**TCDM_01548 Aminopeptidase in Trypanosoma cruzi [V5BTR1]**

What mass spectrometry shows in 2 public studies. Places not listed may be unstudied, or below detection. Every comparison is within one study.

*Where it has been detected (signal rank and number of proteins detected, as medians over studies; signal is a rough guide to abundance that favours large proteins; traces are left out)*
cultured cells; #750 of 3400 (2 studies, 550 to 950)
cultured cells (Trypanosoma cruzi with Rattus norvegicus); #820 of 3100 (1 study)

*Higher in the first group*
metacyclic trypomastigotes vs epimastigotes — Trypanosoma cruzi Sylvio X10 metacyclic trypomastigotes purified from culture vs Trypanosoma cruzi Sylvio X10 epimastigotes from axenic culture — 1.5× (n=4)
cell-derived trypomastigotes vs epimastigotes — Trypanosoma cruzi Sylvio X10 cell culture-derived trypomastigotes from infected H9-C2 cardiomyocyte cultures vs Trypanosoma cruzi Sylvio X10 epimastigotes from axenic culture — 2.5× (n=4)